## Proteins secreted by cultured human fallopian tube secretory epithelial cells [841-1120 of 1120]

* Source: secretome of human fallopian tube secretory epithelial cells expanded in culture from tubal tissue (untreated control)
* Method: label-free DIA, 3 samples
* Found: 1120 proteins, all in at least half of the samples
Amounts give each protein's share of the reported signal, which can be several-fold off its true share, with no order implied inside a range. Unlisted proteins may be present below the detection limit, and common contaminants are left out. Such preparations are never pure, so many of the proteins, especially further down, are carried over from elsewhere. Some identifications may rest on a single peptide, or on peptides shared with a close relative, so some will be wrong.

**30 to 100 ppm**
gene_name	name	usual_location
ADAMTS1	A disintegrin and metalloproteinase with thrombospondin motifs 1	secreted and extracellular space
AHNAK2	Protein AHNAK2	nucleus
AK1	Adenylate kinase isoenzyme 1	cytoplasm
ANXA4	Annexin A4	zymogen granule membrane
AP2A1	AP-2 complex subunit alpha-1	cell membrane and membrane
AP2M1	AP-2 complex subunit mu	cell membrane and membrane
ATIC	Bifunctional purine biosynthesis protein ATIC	cytoplasm and cytosol
ATP2A1/ATP2A2	Sarcoplasmic/endoplasmic reticulum calcium ATPase 1	endoplasmic reticulum and sarcoplasmic reticulum membrane
ATP5PB	ATP synthase peripheral stalk subunit b, mitochondrial	mitochondrion
ATP6V0D1	V-type proton ATPase subunit d 1	membrane and lysosome
ATP6V1A	V-type proton ATPase catalytic subunit A	cytoplasm and cytosol
ATP6V1B1/ATP6V1B2	V-type proton ATPase subunit B, kidney isoform	apical cell membrane and basolateral cell membrane
CAPRIN1	Caprin-1	cytoplasm and cytoplasmic ribonucleoprotein granule
CAPZA2	F-actin-capping protein subunit alpha-2	
CARHSP1	Calcium-regulated heat-stable protein 1	cytoplasm and p-body
CASP3	Caspase-3	cytoplasm
CAV1/CAV3	Caveolin-1	Golgi and cell membrane
CBR1	Carbonyl reductase [NADPH] 1	cytoplasm
CD109	CD109 antigen	cell membrane
CDH11	Cadherin-11	cell membrane
CLEC3B	Tetranectin	secreted
COL7A1	Collagen alpha-1(VII) chain	secreted and extracellular space
COPE	Coatomer subunit epsilon	cytoplasm and Golgi
COX5A	Cytochrome c oxidase subunit 5A, mitochondrial	mitochondrion
CRYZ	Quinone oxidoreductase	cytoplasm
CSE1L	Exportin-2	cytoplasm and nucleus
CSF1	Macrophage colony-stimulating factor 1	cell membrane and secreted
CTPS2/CTPS1	CTP synthase 2	
CXCL3	C-X-C motif chemokine 3	secreted
CYFIP1	Cytoplasmic FMR1-interacting protein 1	cytoplasm and perinuclear region
CYRIB	CYFIP-related Rac1 interactor B	membrane and mitochondrion
DDB1	DNA damage-binding protein 1	cytoplasm and nucleus
DLST	Dihydrolipoyllysine-residue succinyltransferase component of 2-oxoglutarate dehydrogenase complex, mitochondrial	mitochondrion and nucleus
DNM1/DNM2	Dynamin-1	cell membrane and membrane
DPYSL2	Dihydropyrimidinase-related protein 2	cytoplasm and cytosol
DYNC1I2	Cytoplasmic dynein 1 intermediate chain 2	cytoplasm and cytoskeleton
DYNLRB1	Dynein light chain roadblock-type 1	cytoplasm and cytoskeleton
EDF1	Endothelial differentiation-related factor 1	cytoplasm and nucleus
EHD3/EHD4	EH domain-containing protein 3	recycling endosome membrane and cell membrane
EIF2S2	Eukaryotic translation initiation factor 2 subunit 2	cytoplasm and cytosol
EIF3A	Eukaryotic translation initiation factor 3 subunit A	cytoplasm
EIF3E	Eukaryotic translation initiation factor 3 subunit E	cytoplasm and nucleus
EIF3G	Eukaryotic translation initiation factor 3 subunit G	cytoplasm and nucleus
EIF3L	Eukaryotic translation initiation factor 3 subunit L	cytoplasm
EIF4G1	Eukaryotic translation initiation factor 4 gamma 1	cytoplasm and nucleus
ELAVL1	ELAV-like protein 1	cytoplasm and nucleus
EPRS1	Bifunctional glutamate/proline--tRNA ligase	cytoplasm and cytosol
ERP29	Endoplasmic reticulum resident protein 29	endoplasmic reticulum and melanosome
ERP44	Endoplasmic reticulum resident protein 44	endoplasmic reticulum
FBLN5	Fibulin-5	secreted and extracellular space
FKBP10	Peptidyl-prolyl cis-trans isomerase FKBP10	endoplasmic reticulum
GALNT2	Polypeptide N-acetylgalactosaminyltransferase 2	Golgi and secreted
GART	Trifunctional purine biosynthetic protein adenosine-3	
GBE1	1,4-alpha-glucan-branching enzyme	
GNB2	Guanine nucleotide-binding protein G(I)/G(S)/G(T) subunit beta-2	cytoplasm and perinuclear region
GNS	N-acetylglucosamine-6-sulfatase	lysosome
GOT1	Aspartate aminotransferase, cytoplasmic	cytoplasm
GRN	Progranulin	secreted and lysosome
GRPEL1	GrpE protein homolog 1, mitochondrial	mitochondrion
GSS	Glutathione synthetase	
HADHB	Trifunctional enzyme subunit beta, mitochondrial	mitochondrion and endoplasmic reticulum
HAGH	Hydroxyacylglutathione hydrolase, mitochondrial	mitochondrion and cytoplasm
HAPLN3	Hyaluronan and proteoglycan link protein 3	secreted and extracellular space
HMGN1	Non-histone chromosomal protein HMG-14	nucleus and cytoplasm
HNRNPH2/HNRNPF/HNRNPH1	Heterogeneous nuclear ribonucleoprotein H2	nucleus and nucleoplasm
HNRNPR/SYNCRIP	Heterogeneous nuclear ribonucleoprotein R	nucleus and microsome
IARS1	Isoleucine--tRNA ligase, cytoplasmic	cytoplasm and cytosol
IL11	Interleukin-11	secreted
IL1B	Interleukin-1 beta	cytoplasm and cytosol
IMMT	MICOS complex subunit MIC60	mitochondrion
IPO8/IPO7	Importin-8	cytoplasm and nucleus
JPT2	Jupiter microtubule associated homolog 2	cytoplasm and nucleus
KYNU	Kynureninase	cytoplasm and cytosol
LAMA5	Laminin subunit alpha-5	secreted and extracellular space
LAMP2	Lysosome-associated membrane glycoprotein 2	lysosome and endosome membrane
LSM3	U6 snRNA-associated Sm-like protein LSm3	nucleus
MAP1B	Microtubule-associated protein 1B	cytoplasm and cytoskeleton
MAP1LC3B2/MAP1LC3B/MAP1LC3A	Microtubule-associated protein 1 light chain 3 beta 2	cytoplasmic vesicle and autophagosome membrane
MFAP5	Microfibrillar-associated protein 5	secreted and extracellular space
MTAP	S-methyl-5'-thioadenosine phosphorylase	cytoplasm and nucleus
MXRA8	Matrix remodeling-associated protein 8	cell membrane and cell junction
MYDGF	Myeloid-derived growth factor	secreted and endoplasmic reticulum
NONO	Non-POU domain-containing octamer-binding protein	nucleus and nucleolus
NRP1	Neuropilin-1	secreted and mitochondrion
NUCB2	Nucleobindin-2	Golgi and membrane
NUTF2	Nuclear transport factor 2	cytoplasm and cytosol
OLA1	Obg-like ATPase 1	cytoplasm and nucleus
P3H1	Prolyl 3-hydroxylase 1	endoplasmic reticulum and secreted
P4HA2	Prolyl 4-hydroxylase subunit alpha-2	endoplasmic reticulum
PABPC4	Polyadenylate-binding protein 4	cytoplasm
PADI2	Protein-arginine deiminase type-2	cytoplasm
PAFAH1B1	Platelet-activating factor acetylhydrolase IB subunit beta	cytoplasm and cytoskeleton
PAFAH1B2	Platelet-activating factor acetylhydrolase IB subunit alpha2	cytoplasm
PALLD	Palladin	cytoplasm and cytoskeleton
PCMT1	Protein-L-isoaspartate(D-aspartate) O-methyltransferase	cytoplasm and cytosol
PDHA1	Pyruvate dehydrogenase E1 component subunit alpha, somatic form, mitochondrial	mitochondrion
PDLIM4	PDZ and LIM domain protein 4	cytoplasm and cytoskeleton
PEA15	Astrocytic phosphoprotein PEA-15	cytoplasm
PFDN2	Prefoldin subunit 2	nucleus and cytoplasm
PGM1	Phosphoglucomutase-1	cytoplasm
PGM3	Phosphoacetylglucosamine mutase	
PHB2	Prohibitin-2	mitochondrion and cytoplasm
PLTP	Phospholipid transfer protein	secreted and nucleus
PPP1R7	Protein phosphatase 1 regulatory subunit 7	nucleus
PSMB3	Proteasome subunit beta type-3	cytoplasm and nucleus
PSMB4	Proteasome subunit beta type-4	cytoplasm and nucleus
PSMB5	Proteasome subunit beta type-5	cytoplasm and nucleus
PSMC1	26S proteasome regulatory subunit 4	cytoplasm and nucleus
PSMC5	26S proteasome regulatory subunit 8	cytoplasm and nucleus
PSMC6	26S proteasome regulatory subunit 10B	cytoplasm and nucleus
PSMD11	26S proteasome non-ATPase regulatory subunit 11	nucleus and cytoplasm
PSMD13	26S proteasome non-ATPase regulatory subunit 13	
PSMD2	26S proteasome non-ATPase regulatory subunit 2	
PSMD8	26S proteasome non-ATPase regulatory subunit 8	
PTPRK	Receptor-type tyrosine-protein phosphatase kappa	cell junction and adherens junction
QARS1	Glutamine--tRNA ligase	cytoplasm and cytosol
RAB35	Ras-related protein Rab-35	cell membrane and membrane
RAD23A	UV excision repair protein RAD23 homolog A	nucleus
RALA	Ras-related protein Ral-A	cell membrane and cleavage furrow
RANBP1	Ran-specific GTPase-activating protein	
RAP1A/RAP1B	Ras-related protein Rap-1A	cell membrane and cytoplasm
RBM3	RNA-binding protein 3	nucleus and cytoplasm
RNPEP	Aminopeptidase B	secreted
RPL37A	Large ribosomal subunit protein eL43	cytoplasm
RPL9	Large ribosomal subunit protein uL6	cytoplasm
RPN2	Dolichyl-diphosphooligosaccharide--protein glycosyltransferase subunit 2	endoplasmic reticulum
S100A10	Protein S100-A10	
SAR1B/SAR1A	Small COPII coat GTPase SAR1B	endoplasmic reticulum and Golgi
SCN4A/SCN5A/SCN2A/…	Sodium channel protein type 4 subunit alpha	cell membrane
SEC22B	Vesicle-trafficking protein SEC22b	endoplasmic reticulum and Golgi
SEC31A	Protein transport protein Sec31A	cytoplasm and cytoplasmic vesicle
SEC61A2/SEC61A1	Protein transport protein Sec61 subunit alpha isoform 2	endoplasmic reticulum
SHMT2	Serine hydroxymethyltransferase, mitochondrial	mitochondrion and cytoplasm
signal	signal	
SIL1	Nucleotide exchange factor SIL1	endoplasmic reticulum
SIRPA	Tyrosine-protein phosphatase non-receptor type substrate 1	membrane
SLC2A1	Solute carrier family 2, facilitated glucose transporter member 1	cell membrane and melanosome
SOD2	Superoxide dismutase [Mn], mitochondrial	mitochondrion
SPCS3	Signal peptidase complex subunit 3	endoplasmic reticulum
spermatogenesis-associated	spermatogenesis-associated	
SRSF2/SRSF8	Serine/arginine-rich splicing factor 2	nucleus and nucleoplasm
SRSF7	Serine/arginine-rich splicing factor 7	nucleus and cytoplasm
STRAP	Serine-threonine kinase receptor-associated protein	cytoplasm and nucleus
SURF4	Surfeit locus protein 4	endoplasmic reticulum and Golgi
SYPL1	Synaptophysin-like protein 1	cytoplasmic vesicle membrane and melanosome
TACSTD2	Tumor-associated calcium signal transducer 2	membrane
TAX1BP3	Tax1-binding protein 3	cytoplasm and nucleus
TBCB	Tubulin-folding cofactor B	cytoplasm and cytoskeleton
TFG	Protein TFG	endoplasmic reticulum
TGFB2	Transforming growth factor beta-2 proprotein	secreted and extracellular space
TRIM28	Transcription intermediary factor 1-beta	nucleus
TTLL12	Tubulin--tyrosine ligase-like protein 12	cytoplasm and midbody
TWF2	Twinfilin-2	cytoplasm and cytoskeleton
TXNL1	Thioredoxin-like protein 1	cytoplasm and nucleus
UBE2I	SUMO-conjugating enzyme UBC9	nucleus and cytoplasm
USO1	General vesicular transport factor p115	cytoplasm and cytosol
USP14	Ubiquitin carboxyl-terminal hydrolase 14	cytoplasm and cell membrane
VARS1	Valine--tRNA ligase	
VPS26A	Vacuolar protein sorting-associated protein 26A	cytoplasm and endosome membrane
WARS1	Tryptophan--tRNA ligase, cytoplasmic	cytoplasm
XPNPEP1	Xaa-Pro aminopeptidase 1	cytoplasm and cytosol
ZNF185	Zinc finger protein 185	cytoplasm and cytoskeleton

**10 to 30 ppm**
symbol	protein	usual_location
ABI3BP	Target of Nesh-SH3	secreted
ACAT2	Acetyl-CoA acetyltransferase, cytosolic	cytoplasm and cytosol
ACO1	Cytoplasmic aconitate hydratase	cytoplasm and cytosol
ANXA7	Annexin A7	
API5	Apoptosis inhibitor 5	nucleus and cytoplasm
ARL8B/ARL8A	ADP-ribosylation factor-like protein 8B	late endosome membrane and lysosome
ATOX1	Copper transport protein ATOX1	
ATP5F1D	ATP synthase F(1) complex subunit delta, mitochondrial	mitochondrion
ATP5PD	ATP synthase peripheral stalk subunit d, mitochondrial	mitochondrion
ATP6AP1	V-type proton ATPase subunit S1	endoplasmic reticulum and cytoplasmic vesicle
BAG6	Large proline-rich protein BAG6	cytoplasm and cytosol
BAX	Apoptosis regulator BAX	mitochondrion and cytoplasm
CAVIN1	Caveolae-associated protein 1	membrane and caveola
CD55	Complement decay-accelerating factor	cell membrane and secreted
CD99	CD99 antigen	membrane
COL8A1	Collagen alpha-1(VIII) chain	secreted and extracellular space
COLGALT1	Procollagen galactosyltransferase 1	endoplasmic reticulum
COX4I1	Cytochrome c oxidase subunit 4 isoform 1, mitochondrial	mitochondrion
CPB2	Carboxypeptidase B2	secreted
CSDE1	Cold shock domain-containing protein E1	cytoplasm and stress granule
CTNNB1	Catenin beta-1	cytoplasm and nucleus
CTSA	Lysosomal protective protein	lysosome
CYC1	Cytochrome c1, heme protein, mitochondrial	mitochondrion
DHX9	ATP-dependent RNA helicase A	nucleus and nucleoplasm
DSG2	Desmoglein-2	cell membrane and cell junction
DTX4	E3 ubiquitin-protein ligase DTX4	cytoplasm
EFEMP1	EGF-containing fibulin-like extracellular matrix protein 1	secreted and extracellular space
EIF1AY/EIF1AX	Eukaryotic translation initiation factor 1A, Y-chromosomal	cytoplasm
ENG	Endoglin	cell membrane
EPDR1	Mammalian ependymin-related protein 1	lysosome and secreted
EPHB2	Ephrin type-B receptor 2	cell membrane and cell projection
EPS8L2	Epidermal growth factor receptor kinase substrate 8-like protein 2	cytoplasm and cell projection
ERGIC1	Endoplasmic reticulum-Golgi intermediate compartment protein 1	endoplasmic reticulum and Golgi
ETF1	Eukaryotic peptide chain release factor subunit 1	cytoplasm
EWSR1	RNA-binding protein EWS	nucleus and cytoplasm
EXT1	Exostosin-1	Golgi and endoplasmic reticulum
FBLIM1	Filamin-binding LIM protein 1	cell junction and focal adhesion
FDPS	Farnesyl pyrophosphate synthase	cytoplasm
FKBP9	Peptidyl-prolyl cis-trans isomerase FKBP9	endoplasmic reticulum
FLII	Protein flightless-1 homolog	nucleus and cytoplasm
FMOD	Fibromodulin	secreted and extracellular space
GET3	ATPase GET3	cytoplasm and endoplasmic reticulum
GMFB	Glia maturation factor beta	
GMPPB	Mannose-1-phosphate guanylyltransferase catalytic subunit beta	cytoplasm
GSPT1	Eukaryotic peptide chain release factor GTP-binding subunit ERF3A	
HDLBP	Vigilin	cytoplasm and nucleus
HGFAC	Hepatocyte growth factor activator serine protease	secreted
HNRNPF	Heterogeneous nuclear ribonucleoprotein F	nucleus and nucleoplasm
HNRNPL	Heterogeneous nuclear ribonucleoprotein L	nucleus and nucleoplasm
HNRNPM	Heterogeneous nuclear ribonucleoprotein M	nucleus and nucleolus
HSD17B12	Very-long-chain 3-oxoacyl-CoA reductase	endoplasmic reticulum
ITGA1	Integrin alpha-1	membrane
ITGB4	Integrin beta-4	cell membrane and cell junction
KPNA3/KPNA4	Importin subunit alpha-4	cytoplasm and nucleus
LAMA2	Laminin subunit alpha-2	secreted and extracellular space
LGMN	Legumain	lysosome
LMAN1	Protein ERGIC-53	endoplasmic reticulum and Golgi
MAMDC2	MAM domain-containing protein 2	secreted and extracellular space
MAPK15	Mitogen-activated protein kinase 15	cytoplasm and cytoskeleton
MARCKSL1	MARCKS-related protein	cytoplasm and cytoskeleton
MGST1	Microsomal glutathione S-transferase 1	endoplasmic reticulum and mitochondrion
MXRA7	Matrix-remodeling-associated protein 7	membrane
NAGK	N-acetyl-D-glucosamine kinase	
NBL1	Neuroblastoma suppressor of tumorigenicity 1	secreted
NEXN	Nexilin	cytoplasm and cytoskeleton
NHERF1	Na(+)/H(+) exchange regulatory cofactor NHE-RF1	cytoplasm and apical cell membrane
NQO1	NAD(P)H dehydrogenase [quinone] 1	cytoplasm and cytosol
OLFML3	Olfactomedin-like protein 3	secreted
PAFAH1B3	Platelet-activating factor acetylhydrolase IB subunit alpha1	cytoplasm
PAIP1	Polyadenylate-binding protein-interacting protein 1	cytoplasm
PDLIM7	PDZ and LIM domain protein 7	cytoplasm and cytoskeleton
PML	Protein PML	nucleus and nucleoplasm
POLD1	DNA polymerase delta catalytic subunit	nucleus
PRPF19	Pre-mRNA-processing factor 19	nucleus and nucleoplasm
PSMD3	26S proteasome non-ATPase regulatory subunit 3	
PSMD4	26S proteasome non-ATPase regulatory subunit 4	
PSMF1	Proteasome inhibitor PI31 subunit	cytoplasm and endoplasmic reticulum
PTBP1	Polypyrimidine tract-binding protein 1	nucleus
RAB14	Ras-related protein Rab-14	recycling endosome and early endosome membrane
RAB32	Ras-related protein Rab-32	mitochondrion and cytoplasmic vesicle
RAB5A	Ras-related protein Rab-5A	cell membrane and early endosome membrane
RARRES1	Retinoic acid receptor responder protein 1	membrane and secreted
RPL38	Large ribosomal subunit protein eL38	cytoplasm
RTCB	RNA-splicing ligase RtcB homolog	nucleus and cytoplasm
SARS1	Serine--tRNA ligase, cytoplasmic	cytoplasm and nucleus
SCARB2	Lysosome membrane protein 2	lysosome
SCRN1	Secernin-1	cytoplasm
SELENOP	Selenoprotein P	secreted
SH3BGRL	Adapter SH3BGRL	cytoplasm and cytosol
SLC25A24	Mitochondrial adenyl nucleotide antiporter SLC25A24	mitochondrion
SNRNP70	U1 small nuclear ribonucleoprotein 70 kDa	nucleus and nucleoplasm
SNRPD2	Small nuclear ribonucleoprotein Sm D2	cytoplasm and cytosol
SPCS2	Signal peptidase complex subunit 2	endoplasmic reticulum
SSB	Lupus La protein	nucleus
SSBP1	Single-stranded DNA-binding protein, mitochondrial	mitochondrion
SSR4	Translocon-associated protein subunit delta	endoplasmic reticulum
STMN2	Stathmin-2	cytoplasm and perinuclear region
STOM	Stomatin	cell membrane and cytoplasm
STOML2	Stomatin-like protein 2, mitochondrial	cell membrane and mitochondrion
STT3B	Dolichyl-diphosphooligosaccharide--protein glycosyltransferase subunit STT3B	endoplasmic reticulum
TES	Testin	cytoplasm and cell junction
TMED10	Transmembrane emp24 domain-containing protein 10	endoplasmic reticulum and Golgi
TMED9	Transmembrane emp24 domain-containing protein 9	endoplasmic reticulum and Golgi
TSPO	Translocator protein	mitochondrion
TWF1	Twinfilin-1	cytoplasm and cytoskeleton
USP5	Ubiquitin carboxyl-terminal hydrolase 5	cytoplasm and stress granule
VASP	Vasodilator-stimulated phosphoprotein	cytoplasm and cytoskeleton
XYLT1	Xylosyltransferase 1	Golgi and secreted
YARS1	Tyrosine--tRNA ligase, cytoplasmic	cytoplasm and nucleus

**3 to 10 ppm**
gene_name	protein	usual_location
ALDH9A1	4-trimethylaminobutyraldehyde dehydrogenase	cytoplasm and cytosol
CDA	Cytidine deaminase	
DNM1L	Dynamin-1-like protein	cytoplasm and cytosol
ERAP1	Endoplasmic reticulum aminopeptidase 1	endoplasmic reticulum
GFUS	GDP-L-fucose synthase	
H1-0	Histone H1.0	nucleus and chromosome
KLC1	Kinesin light chain 1	cell projection and growth cone
OGDH/OGDHL	2-oxoglutarate dehydrogenase complex component E1	mitochondrion and nucleus
U2AF1/U2AF1L4	Splicing factor U2AF 35 kDa subunit	nucleus